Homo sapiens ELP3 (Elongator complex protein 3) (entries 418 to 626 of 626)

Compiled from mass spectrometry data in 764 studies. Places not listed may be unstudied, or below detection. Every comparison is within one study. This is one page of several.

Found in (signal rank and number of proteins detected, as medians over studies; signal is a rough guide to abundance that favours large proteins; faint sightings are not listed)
- HPAC cells [no. 3600 of 6100 (1 study)]
- liver endothelial cells [no. 4200 of 8400 (1 study)]
- monocyte-derived macrophages [no. 3500 of 5800 (2 studies, 3100 to 3800)]
- colon goblet cells [no. 3800 of 6800 (1 study)]
- brain organoids (Homo sapiens with Oropouche virus) [no. 3300 of 5200 (1 study)]
- cardiac endothelial cells [no. 4200 of 8400 (1 study)]
- iPSC-derived macrophages [no. 3900 of 7200 (2 studies, 2900 to 4900)]
- SK-MEL-2 cells [no. 3700 of 6600 (1 study)]
- GSC456 glioblastoma stem cells [no. 3800 of 7000 (1 study)]
- cardiac organoids [no. 3300 of 5000 (2 studies, 2300 to 4200)]
- luminal progenitor cells [no. 3600 of 5800 (1 study)]
- NCI-H929 cells [no. 4300 of 8500 (1 study)]
- bronchoalveolar lavage fluid [no. 3200 of 4600 (1 study)]
- OV81.2 cells [no. 4000 of 7200 (1 study)]
- SaOS-2 cells [no. 3900 of 7000 (1 study)]
- blood outgrowth endothelial cells [no. 4300 of 8300 (1 study)]
- Panc 10.05 cells [no. 3500 of 5500 (1 study)]
- BT-20 cells [no. 3600 of 6000 (2 studies, 2700 to 4600)]
- microglia [no. 4000 of 7200 (1 study)]
- KM12L4a cells [no. 3500 of 5600 (1 study)]
- cultured adipocytes [no. 3700 of 6000 (1 study)]
- jejunal mucosa [no. 3800 of 6400 (1 study)]
- foreskin fibroblasts [no. 4000 of 7200 (1 study)]
- THP-1 macrophages [no. 3500 of 5500 (4 studies, 3000 to 4400)]
- TIG-3 cells [no. 3900 of 6700 (1 study)]
- HEL cells [no. 3500 of 5500 (1 study)]
- CD34+ hematopoietic stem/progenitor cells [no. 4000 of 7000 (1 study)]
- jejunal enterocytes [no. 3800 of 6200 (1 study)]
- TT cells [no. 4300 of 8100 (1 study)]
- ovarian clear cell carcinoma cells [no. 3800 of 6100 (1 study)]
- blood neutrophils [no. 3400 of 5000 (1 study)]
- induced hepatocytes [no. 3800 of 5900 (1 study)]
- JJN-3 cells [no. 4600 of 8400 (1 study)]
- vertebra bone marrow [no. 3700 of 5400 (1 study)]
- right atrium [no. 3600 of 5200 (1 study)]
- double-positive cells [no. 3800 of 5800 (1 study)]
- transplanted colon organoids [no. 4200 of 6700 (1 study)]
- peripheral blood AML blasts [no. 3800 of 5500 (1 study)]
- MRC-5 cells [no. 4000 of 5900 (1 study)]
- MRC-5 cells (Homo sapiens with Simian adenovirus Y25 with Severe acute respiratory syndrome coronavirus 2) [no. 4000 of 5900 (1 study)]
- proximal tubular epithelial cells [no. 4200 of 6400 (1 study)]
- 2-cell embryo [no. 4100 of 6100 (1 study)]
- EBC-1 cells [no. 4500 of 7100 (1 study)]
- synovial fibroblasts [no. 4100 of 6000 (1 study)]
- bone marrow mesenchymal stromal cells [no. 4100 of 5800 (1 study)]
- SU.86.86 cells [no. 4800 of 7900 (1 study)]
- pericytes [no. 4300 of 6500 (1 study)]
- pancreatic neuroendocrine neoplasm [no. 4500 of 7000 (1 study)]
- THP-1 macrophages (Homo sapiens with Vaccinia virus) [no. 4600 of 7200 (1 study)]
- pericytes (Homo sapiens with Human immunodeficiency virus 1 with Severe acute respiratory syndrome coronavirus 2) [no. 4500 of 6500 (1 study)]
- valve interstitial cells [no. 4900 of 7600 (1 study)]
- gastric cancer cell lines [no. 4900 of 7500 (1 study)]

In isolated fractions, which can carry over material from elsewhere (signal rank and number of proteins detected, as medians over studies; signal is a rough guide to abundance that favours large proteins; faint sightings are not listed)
- K562 cells, NP-40-soluble fraction [no. 830 of 5400 (1 study)]
- angular gyrus, sarkosyl-insoluble fraction [no. 1100 of 7500 (1 study)]
- Huh7 cells, cytoplasm [no. 1100 of 5700 (1 study)]
- HEK293F cells, cytoplasm [no. 1100 of 5700 (1 study)]
- HEK293 cells, cytosol [no. 990 of 3500 (1 study)]
- foreskin fibroblasts, nucleus [no. 1300 of 4500 (1 study)]
- naive pluripotent stem cells, chromatin [no. 1600 of 5600 (1 study)]
- iPSC-derived cardiac fibroblast matrix, decellularized extracellular matrix [no. 1700 of 5700 (1 study)]

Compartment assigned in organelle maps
- proteasome [U2OS cells]
- cytosol [HEK293 cells]

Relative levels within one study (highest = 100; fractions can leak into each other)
- MCF7 cells 100, BT-549 cells 88, LCC2 cells 84, HCC1187 cells 69, down to HCC70 cells 52
- liver sinusoidal endothelial cells 100, Kupffer cells 25, hepatic stellate cells 13, hepatocytes 8
- induced pluripotent stem cells 100, RKO cells 90, HT-29 cells 43
- OCI-AML5 cells 100, HL-60 cells 91, EOL-1 cells 89, OCI-AML2 cells 88, down to SKM-1 cells 47
- A375 cells 100, RPMI-7951 cells 86, G-361 cells 79, SK-MEL-1 cells 64, down to SK-MEL-3 cells 48
- COR-L24 cells 100, KYSE-270 cells 51, TT cells 22, SU.86.86 cells 15
- SK-N-AS cells 100, Jurkat cells 74, HEK293T cells 66, CAL-33 cells 50
- HCT116 cells 100, U2OS cells 71, RPE1 cells 56, HEK293T cells 54
- HepG2 cells 100, Huh7 cells 96, HLE cells 70, PLC/PRF/5 cells 68, down to SNU-182 cells 35
- NCI-H2030 cells 100, K562 cells 95, BLM cells 76, A431 cells 72, down to SK-MEL-2 cells 44
- AsPC-1 cells 100, MIA PaCa-2 cells 78, HPAC cells 38, Panc 10.05 cells 38, down to SW1990 cells 13
- K562 cells 100, Jurkat cells 66, HepG2 cells 59, A549 cells 55, down to LNCaP cells 16
- HepG2 cells 100, Huh7 cells 96, HLE cells 71, PLC/PRF/5 cells 68, down to SNU-182 cells 35
- A2780 cells 100, JHOC-5 cells 91, ES-2 cells 70, IGROV1 cells 68, down to CaOV3 cells 21
- fractions of neural stem cells: cytosol 100, whole 80, nucleus 35
- BT-549 cells 100, MDA-MB-231 cells 48, MCF10A cells 5
- fractions of MDA-MB-231 cells: small extracellular vesicles 100, blebbisomes 61, motile vesicles 43, large extracellular vesicles 23

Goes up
- 22Rv1 prostate cancer cells vs benign RWPE-1 cells, both in MEM [human 22Rv1 prostate cancer cells vs human RWPE-1 benign prostate epithelial cells]: 2× (n=3)
- doxycycline-induced EWSR1-FLI1 knockdown vs untreated [human A673 Ewing sarcoma cells with doxycycline-inducible EWSR1-FLI1 shRNA]: 2.4× (n=3)
- osteogenic induction for 14 days vs growth medium (day 0), mock control cells [human ASC/TERT1 adipose-derived mesenchymal stem cells carrying an empty vector]: 1.9× (n=3)
- osteogenic induction for 14 days vs growth medium (day 0), control shRNA cells [human ASC/TERT1 adipose-derived mesenchymal stem cells carrying a control shRNA vector]: 2× (n=3)
- EBV infection (4 days) vs uninfected [primary B cells isolated from human peripheral blood and cultured]: 1.4× (n=3)
- triple-negative breast tumor vs matched adjacent non-tumor tissue [surgically resected breast tissue from patients with triple-negative breast cancer]: 1.6× (n=9)
- DZNep vs vehicle, SARS-CoV infected [primary normal human bronchial epithelial cells (NHBE) grown in culture]: 1.6× (n=6)
- BT-549 triple-negative breast cancer cells vs non-tumorigenic MCF-10A cells [human BT-549 breast cancer cells vs human MCF-10A breast epithelial cells]: 7.4× (n=9)
- 3D culture vs 2D culture [human C3A hepatocellular carcinoma cells]: 2.3× (n=3)
- SARS-CoV-2 infection (24 h) vs mock [human Calu-3 cells]: 1.4× (n=3)
- MG132 vs untreated, in wild type [mitochondria isolated from human HEK293 cells]: 1.8× (n=3)
- MG132 vs DMSO in cysteine-free medium [human HEK293T cells]: 2.4× (n=4)
- iPSC 201B7 vs parental dermal fibroblasts [human induced pluripotent stem cells 201B7 vs human dermal fibroblasts HDF1388 in culture]: 1.5× (n=3)
- hepatocellular carcinoma vs intrahepatic cholangiocarcinoma on normal liver [fresh-frozen tumour tissue from patients with liver or bile duct cancers]: 2.4× (n=6)
- rosiglitazone vs DMSO (8 days) [in vitro differentiated human SGBS adipocytes]: 1.6× (n=3)
- 10 µM TBBPS vs DMSO (8 days) [in vitro differentiated human SGBS adipocytes]: 1.6× (n=4)
- 10 µM TCBPS vs DMSO (8 days) [in vitro differentiated human SGBS adipocytes]: 1.6× (n=4)
- doxycycline-induced EWSR1-FLI1 knockdown vs untreated [human SK-ES-1 Ewing sarcoma cells with doxycycline-inducible EWSR1-FLI1 shRNA]: 1.6× (n=3)
- SW620 vs SW480 cells [human SW620 colorectal adenocarcinoma cells vs human SW480 colorectal adenocarcinoma cells]: 1.4× (n=3)

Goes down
- riboflavin-deficient vs 1 µM riboflavin medium, 96 h [human A375 melanoma cells]: 2.4× (n=5)
- riboflavin-deficient vs 1 µM riboflavin medium, 144 h [human A375 melanoma cells]: 4.2× (n=5)
- 24 h after induction vs uninduced, both DMSO vehicle [chromatin fraction of human BLaER1 cells]: 1.6× (n=3)
- 1% O2 for 24 h then 24 h normoxia vs healthy normoxia [choroid plexus organoids grown from a human stem cell line]: 1.7× (n=9)
- cortical organoids (IDMA medium) vs undifferentiated iPSCs [10-week cortical organoids differentiated from human induced pluripotent stem cells vs human induced pluripotent stem cells (UCLiOO017-A-1 line)]: 1.8× (n=3)
- cortical organoids (BrainPhys medium) vs undifferentiated iPSCs [10-week cortical organoids differentiated from human induced pluripotent stem cells vs human induced pluripotent stem cells (UCLiOO017-A-1 line)]: 2.4× (n=3)
- covalent PIN1 inhibitor CL41 vs DMSO [cultured human cells]: 1.4× (n=2)
- covalent PIN1 inhibitor CL71 vs DMSO [cultured human cells]: 1.3× (n=2)
- HSV-1 infection 36 h vs 0 h [human gingival fibroblasts cultured in vitro]: 1.7× (n=3)
- HSV-1 infection 48 h vs 0 h [human gingival fibroblasts cultured in vitro]: 1.6× (n=3)
- HSV-1 infection 72 h vs 0 h [human gingival fibroblasts cultured in vitro]: 1.7× (n=3)
- chloroquine vs untreated [human Hap1 cells]: 1.9× (n=2)
- chloroquine vs untreated, both DDI2 knockout [human Hap1 cells]: 2.4× (n=2)
- indisulam (24 h) vs DMSO [human HCT116 cells]: 1.7× (n=6)
- MRPS31 knockout vs wild type [human HEK293 cells]: 1.9× (n=4)
- chronic heat stress 39 °C for 4 days vs 37 °C, wild type [human HEK293T cells]: 1.7× (n=3)
- chronic heat stress 39 °C for 4 days vs 37 °C, Hsp90α knockout [human HEK293T cells]: 1.6× (n=3)
- cPDS vs untreated [human HEK293T cells]: 2× (n=5)
- HCMV infection (72 h) vs mock, in wild-type cells [human HFF-1 foreskin fibroblasts]: 1.8× (n=4)
- miR-940 overexpression vs control pre-miR transfection [human HT-1080 fibrosarcoma cells]: 1.7× (n=4)
- elesclomol with CuCl2 vs vehicle (DMSO) [human HT-1080 fibrosarcoma cells]: 1.4× (n=3)
- RSL3 vs vehicle (DMSO) [human HT-1080 fibrosarcoma cells]: 1.5× (n=3)
- Inflachromene (5 days) vs untreated [proliferative early-passage human IMR90 lung fibroblasts]: 3.4× (n=3)
- DMAG-17 (3 days) vs untreated [proliferative early-passage human IMR90 lung fibroblasts]: 1.9× (n=3)
- serum starvation (0.01% FBS, 1 day) vs complete medium [proliferative early-passage human IMR90 lung fibroblasts]: 1.9× (n=3)
- Ngn2-induced neurons (18 days) vs hiPSCs [human hiPSC-derived Ngn2-induced neurons vs human hiPSCs]: 3.3× (n=2)
- day 10 vs day 0 of neuronal differentiation [H9 human embryonic stem cells differentiating into induced neurons by NGN2 induction]: 1.4× (n=2)
- day 12 vs day 0 of neuronal differentiation [H9 human embryonic stem cells differentiating into induced neurons by NGN2 induction]: 1.6× (n=2)
- 9 days of differentiation vs undifferentiated iPSCs [human iPSC-derived NGN2-induced glial-free excitatory neurons (igNeurons) differentiated from iPSCs]: 3.8× (n=3)
- day 40 neurons vs undifferentiated iPSCs [human iPSC-derived NGN2-induced glial-free excitatory neurons (igNeurons) differentiated from iPSCs]: 2.5× (n=3)
- pro-fibrotic conditions (no bFGF, higher seeding density) vs control (bFGF) [decellularized extracellular matrix deposited by iPSC-derived cardiac fibroblasts]: 2.2× (n=3)
- day 60 vs day 5 of maturation, cTnC D65A mutant [human iPSC-derived cardiomyocytes]: 1.7× (n=3)
- day 17 of differentiation vs day 0 [human induced pluripotent stem cells differentiated into keratinocytes in culture]: 1.8× (n=5)
- day 7 of neuronal differentiation vs undifferentiated iPSCs [human KOLF2.1J iPSCs differentiated into neurons in culture]: 4× (n=5)
- day 10 of neuronal differentiation vs undifferentiated iPSCs [human KOLF2.1J iPSCs differentiated into neurons in culture]: 5.5× (n=5)
- day 14 of neuronal differentiation vs undifferentiated iPSCs [human KOLF2.1J iPSCs differentiated into neurons in culture]: 4.8× (n=5)
- day 21 of neuronal differentiation vs undifferentiated iPSCs [human KOLF2.1J iPSCs differentiated into neurons in culture]: 4.6× (n=5)
- day 28 of neuronal differentiation vs undifferentiated iPSCs [human KOLF2.1J iPSCs differentiated into neurons in culture]: 5.2× (n=5)
- day 1 vs day 0 of doxycycline-induced NGN3 differentiation [human NGN3-inducible iPSC-derived neurons (NGN3m line) differentiated in culture]: 1.6× (n=3)
- H1N1 (MOI 5, 5 days) vs mock infection [human iPSC-derived (KOLF2.1J) neurons differentiated for 21 days]: 1.6× (n=3)
- HSV-1 (MOI 1, 5 days) vs mock infection [human iPSC-derived (KOLF2.1J) neurons differentiated for 21 days]: 1.6× (n=3)
- day 7 of differentiation vs day 0 iPSCs [human Ff-I01 iPSCs differentiated into hepatocyte-like cells in 2D culture]: 1.9× (n=3)
- day 9 of differentiation vs day 0 iPSCs [human Ff-I01 iPSCs differentiated into hepatocyte-like cells in 2D culture]: 1.6× (n=3)
- day 11 of differentiation vs day 0 iPSCs [human Ff-I01 iPSCs differentiated into hepatocyte-like cells in 2D culture]: 1.5× (n=3)
- day 13 of differentiation vs day 0 iPSCs [human Ff-I01 iPSCs differentiated into hepatocyte-like cells in 2D culture]: 1.9× (n=3)
- day 17 of differentiation vs day 0 iPSCs [human Ff-I01 iPSCs differentiated into hepatocyte-like cells in 2D culture]: 2.7× (n=2)
- basal-out suspension culture vs Matrigel culture, both in differentiation medium for 6 days [human jejunal enteroids derived from adult stem cells]: 2.1× (n=4)
- apical-out suspension culture vs Matrigel culture, both in differentiation medium for 6 days [human jejunal enteroids derived from adult stem cells]: 4.3× (n=4)
- PMA vs untreated, in SNORD127-inactivated cells [human K562 cells with SNORD127 gene inactivated]: 1.6× (n=3)
- 10-fold excess cysteine vs complete medium (24 h) [human K562 cells]: 1.6× (n=4)
- 10 nM R1881 vs ethanol vehicle [human LNCaP cells grown in charcoal-stripped serum medium]: 1.6× (n=3)
- day 15 of differentiation vs day 0, wild type [human LUHMES cells differentiated towards neurons in culture]: 1.8× (n=3)
- M1 macrophages vs monocytes [monocyte-derived myeloid cells from healthy human blood donors vs monocytes from healthy human blood donors]: 1.7× (n=3)
- co-culture with neural progenitor cells vs spheroids alone [human MCF-7 breast cancer cells FACS-sorted from 3D spheroids]: 1.5× (n=4)
- palbociclib (7 days) vs DMSO [serum-free culture medium of human MDA-MB-231 breast cancer cells]: 1.4× (n=3)
- TR-57 (150 nM, 48 h) vs DMSO vehicle [human MDA-MB-231 triple-negative breast cancer cells]: 2.3× (n=11)
- PMA vs untreated [human MO3.13 oligodendroglial cell line]: 1.6× (n=3)
- M1 polarization (LPS + IFN-gamma) vs M2 polarization (IL-4 + IL-13) [in vitro polarized macrophages derived from blood monocytes of healthy donors]: 2.4× (n=3)
- day 10 vs day 1 of differentiation, without IGF1 [primary human myotubes differentiated in culture from skeletal muscle myoblasts in serum-free medium]: 1.7× (n=4)
- day 10 vs day 1 of differentiation, with IGF1 [primary human myotubes differentiated in culture from skeletal muscle myoblasts in serum-free medium]: 2.1× (n=4)
- 5 uM brequinar (24 h) vs DMSO [human PaTu-8902 pancreatic cancer cells]: 1.4× (n=3)
- 500 nM brequinar (7 days) vs DMSO [human PaTu-8902 pancreatic cancer cells]: 1.4× (n=3)
- 5 uM brequinar (7 days) vs DMSO [human PaTu-8902 pancreatic cancer cells]: 1.7× (n=3)
- 10 µM TBBPA vs DMSO (8 days) [in vitro differentiated human SGBS adipocytes]: 1.6× (n=4)
- retinoic acid (7 days) vs vehicle [human SH-SY5Y neuroblastoma cells]: quantified only in vehicle 7 d (n=3)
- 500 nM decitabine vs untreated [human SKOV3-IP1 ovarian cancer cells]: 2.3× (n=3)
- MZ1-resistant vs parental [human SUM159 breast cancer cells]: 2× (n=4)
- PMA-differentiated M0 macrophages vs undifferentiated THP-1 monocytes [PMA-differentiated human THP-1 macrophages vs human THP-1 cells]: 2× (n=3)
- temozolomide for 3 days vs untreated [human U251 glioblastoma cells under continuous temozolomide treatment]: 1.6× (n=5)
- temozolomide for 6 days vs untreated [human U251 glioblastoma cells under continuous temozolomide treatment]: 2.3× (n=5)
- temozolomide for 10 days vs untreated [human U251 glioblastoma cells under continuous temozolomide treatment]: 1.7× (n=5)
- H2O2 (60 min) vs untreated [chromatin fraction of human U2OS cells]: 1.6× (n=4)
- 0.5 mM glyoxal (48 h) vs untreated [primary human umbilical vein endothelial cells (HUVEC)]: 1.5× (n=4)
- 1 mM glyoxal (48 h) vs untreated [primary human umbilical vein endothelial cells (HUVEC)]: 1.5× (n=4)
- laminar shear stress vs static [human umbilical vein endothelial cells (HUVEC) cultured under flow or static conditions]: 1.7× (n=4)
- oscillatory shear stress vs static [human umbilical vein endothelial cells (HUVEC) cultured under flow or static conditions]: 1.9× (n=4)

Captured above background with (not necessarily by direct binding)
- 3xFLAG-AMBRA1 pull-down vs 3xFLAG alone [anti-FLAG pull-downs from human BT-16 atypical teratoid rhabdoid tumor cells]: 2× (n=5)
- 3xFLAG-AMBRA1 pull-down vs 3xFLAG alone, both with pevonedistat [anti-FLAG pull-downs from human CHLA-266 atypical teratoid rhabdoid tumor cells]: 2.3× (n=5)
- PIH1D1 BioID vs EGFP BioID, with FBS [streptavidin pull-downs of BioID-labelled proteins from human Flp-In T-REx 293 cells]: 2.7× (n=3)
- PIH1D1 BioID vs EGFP BioID, starvation [streptavidin pull-downs of BioID-labelled proteins from human Flp-In T-REx 293 cells]: 2.6× (n=3)
- ADAR1 p110 EAA mutant bait vs GFP control bait, no interferon [tagged-bait pull-downs from human Flp-In T-REx 293 cells]: quantified only in p110 EAA untreated (n=3)
- ADAR1 p150 EAA mutant bait vs GFP control bait, no interferon [tagged-bait pull-downs from human Flp-In T-REx 293 cells]: quantified only in p150 EAA untreated (n=3)
- ADAR1 p110 EAA mutant bait vs GFP control bait, interferon treated [tagged-bait pull-downs from human Flp-In T-REx 293 cells]: quantified only in p110 EAA IFN (n=3)
- ADAR1 p150 EAA mutant bait vs GFP control bait, interferon treated [tagged-bait pull-downs from human Flp-In T-REx 293 cells]: quantified only in p150 EAA IFN (n=3)
- MEK1-TurboID vs GFP-TurboID control, both with doxycycline and biotin [streptavidin pull-downs from human HEK293 T-REx cells with doxycycline-inducible V5-TurboID fusions]: 2.4× (n=3)
- wild-type ZFP36L1-APEX2 pull-down vs GFP-APEX2 control [streptavidin pull-downs of APEX2-labelled proteins from human HEK293T cells expressing APEX2 fusion constructs]: 2.1× (n=3)
- AS25 monobody pull-down vs HA4 Y87A control monobody pull-down [streptavidin pull-downs with biotinylated monobodies from human K562 cell lysate]: 18× (n=3)
- GFP-PRICKLE1 pull-down vs GFP alone [anti-GFP pull-downs from human MDA-MB-231 breast cancer cells stably expressing GFP or GFP-PRICKLE1]: quantified only in GFP-PRICKLE1 (n=2)
- anti-ZNF768 antibody pull-down vs anti-Pes1 control antibody pull-down [anti-immunoprecipitates from human Raji cells]: 98× (n=3)
- TurboID-TRIM52 pull-down vs TurboID-EGFP pull-down, both untreated [streptavidin pull-downs of biotinylated proteins from human RKO cells expressing TurboID-TRIM52 vs streptavidin pull-downs of biotinylated proteins from human RKO cells expressing TurboID-EGFP]: 3.6× (n=3)
- HA-FLAG-CCNF pull-down vs HA-FLAG-TBC1D7 pull-down [anti-HA pull-downs from human SH-SY5Y cells stably expressing HA-FLAG-tagged proteins]: 3.1× (n=3)
- anti-ZNF768 antibody pull-down vs anti-Pes1 control antibody pull-down [anti-immunoprecipitates from human U2OS cells]: quantified only in U2OS ZNF768 IP (n=3)
- GFP-FAM134B pull-down vs GFP alone [anti-GFP pull-downs from human U2OS cells]: quantified only in FAM134B DMSO (n=3)
- GFP-VPS4a pull-down vs GFP control pull-down [anti-GFP pull-downs from human U2OS cells]: quantified only in VPS4a bait (n=3)

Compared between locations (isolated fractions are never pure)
- nucleus vs cytosol, resting cells [Homo sapiens CD4+ T cells]: 3.1× lower (n=3)
- membrane/organelle fraction vs cytosol, resting cells [Homo sapiens CD4+ T cells]: 2.6× lower (n=3)
- fibroblasts vs iPSCs [Homo sapiens]: 1.5× lower (n=3)
- foreskin fibroblasts vs H9 embryonic stem cells [Homo sapiens]: 1.3× lower (n=3)
- foreskin fibroblasts vs HS980 embryonic stem cells [Homo sapiens]: 1.4× lower (n=3)
- nuclear vs cytoplasmic fraction, mock-infected [Homo sapiens foreskin fibroblasts]: 2.3× higher (n=3)
- nuclear fraction vs cytoplasmic fraction [Homo sapiens HEK293F cells]: 4× lower (n=4)
- HepG2 cells vs PH5CH hepatocytes [Homo sapiens]: 1.8× higher (n=3)
- HT-29 cells vs iPSCs [Homo sapiens]: 2.2× lower (n=3)
- KURAMOCHI vs OVSAHO cells [Homo sapiens]: 1.6× lower (n=6)
- KURAMOCHI vs NIHOVCAR3 cells [Homo sapiens]: 1.8× lower (n=6)
- liver sinusoidal endothelial cells vs hepatocytes [Homo sapiens]: 10× higher (n=3)
- MoVes vs small EVs [extracellular vesicles from human MDA-MB-231 breast cancer cells]: 2.2× lower (n=3)
- nucleus vs whole cell input [human neural stem cells]: 2.1× lower (n=4)
- nucleus vs cytosol [human neural stem cells]: 2.6× lower (n=4)
- islets vs exocrine tissue, non-pregnant [Homo sapiens]: 1.5× higher (n=6)

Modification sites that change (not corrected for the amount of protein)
- Y202 tyrosine phosphorylation (Q9H9T3): 3-IB-PP1 (15 min) vs DMSO [human TMD8 B-cell lymphoma cells expressing analog-sensitive CSK-T266G]: 1.6× lower (n=2)